Title: Sus scrofa Acetyl-coenzyme A synthetase (ACSS1)

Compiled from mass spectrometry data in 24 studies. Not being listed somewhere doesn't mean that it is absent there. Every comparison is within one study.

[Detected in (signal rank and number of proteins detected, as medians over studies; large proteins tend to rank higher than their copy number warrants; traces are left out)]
left ventricle | no. 140 of 5000 (1 study)
right ventricle | no. 230 of 5000 (1 study)
right atrium | no. 240 of 5200 (1 study)
left atrium | no. 300 of 5200 (1 study)
heart left ventricle | no. 260 of 2400 (2 studies, 250 to 270)
heart | no. 290 of 2400 (1 study)
kidney | no. 390 of 3300 (1 study)
ileum | no. 390 of 3300 (1 study)
jejunum | no. 540 of 3500 (1 study)
duodenum | no. 680 of 3500 (1 study)
granulosa cells | no. 740 of 3700 (2 studies, 730 to 760)
peripheral blood mononuclear cells | no. 840 of 2800 (1 study)
jejunum | no. 610 of 1300 (1 study)
stomach pylorus | no. 940 of 3000 (1 study)
distal colon | no. 1000 of 3200 (1 study)
stomach fundus | no. 890 of 2400 (1 study)
sperm | no. 760 of 1700 (1 study)
cecum | no. 1200 of 3500 (1 study)
jejunum (Sus scrofa domesticus with Porcine epidemic diarrhea virus) | no. 700 of 1300 (1 study)
lung | no. 1600 of 6100 (1 study)
lung | no. 1400 of 4600 (1 study)
lung lower lobe | no. 1200 of 3200 (1 study)
proximal colon | no. 1200 of 3500 (1 study)
lung upper lobe | no. 1100 of 2900 (1 study)
skeletal muscle | no. 1300 of 3000 (1 study)
anterior pituitary cells | no. 1900 of 6400 (1 study)
sperm | no. 1100 of 1800 (1 study)
pancreas | no. 2200 of 6500 (2 studies, 2000 to 2400)
liver | no. 2300 of 5600 (1 study)
endometrium | no. 2200 of 5100 (1 study)
caudate nucleus | no. 2500 of 5100 (1 study)
cerebral cortex | no. 2500 of 4600 (1 study)
longissimus dorsi muscle | no. 3400 of 5100 (1 study)
pancreatic ductal organoids | no. 5100 of 8300 (1 study)

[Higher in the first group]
born to hyperglycemic mothers vs born to normoglycemic mothers — liver of 3-day-old wild-type piglets — 1.6x (n=9)

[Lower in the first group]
Duchenne muscular dystrophy model (DMD exon 52 deletion) vs wild type — skeletal muscle (tibialis cranialis) of 3.5-month-old pigs — 1.5x (n=3)